## Drosophila melanogaster Melanization protease 1 (MP1)

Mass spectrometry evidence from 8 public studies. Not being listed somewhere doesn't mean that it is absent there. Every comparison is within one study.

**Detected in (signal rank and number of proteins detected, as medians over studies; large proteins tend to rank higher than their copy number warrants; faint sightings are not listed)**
prepupa  no. 2200 of 6900 (1 study)
larva  no. 2400 of 5100 (2 studies, 1900 to 2800)
head  no. 2600 of 5300 (3 studies, 2400 to 3000)
testis  no. 3900 of 5700 (1 study)

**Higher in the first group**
P. entomophila infection (16 h) vs uninfected — dissected guts of adult female Drosophila melanogaster — 1.6x (n=5)

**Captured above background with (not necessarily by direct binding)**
Golgi Mgat2-TurboID vs cytosolic V5-TurboID — biotinylated proteins pulled down from larval hemolymph of Drosophila melanogaster expressing a biotin ligase in the fat body — quantified only in Golgi Mgat2-TurboID (n=3)